# PA14_06040 Zn_protease domain-containing protein, Pseudomonas aeruginosa

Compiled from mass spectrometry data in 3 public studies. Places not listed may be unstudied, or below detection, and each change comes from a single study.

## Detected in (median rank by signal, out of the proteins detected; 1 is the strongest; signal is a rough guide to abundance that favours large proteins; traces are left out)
- pellicle biofilm; rank 1000 of 1800 (1 study)

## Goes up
- 6 h vs 1 h of growth [Pseudomonas aeruginosa PA14 liquid cultures]: 3.3× (n=4)
- 10 h vs 1 h of growth [Pseudomonas aeruginosa PA14 liquid cultures]: 2.8× (n=4)

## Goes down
- nutrient-replete growth vs 48 h nitrogen starvation [Pseudomonas aeruginosa UCBPP-PA14 cells in MOPS minimal medium]: 5.8× (n=4)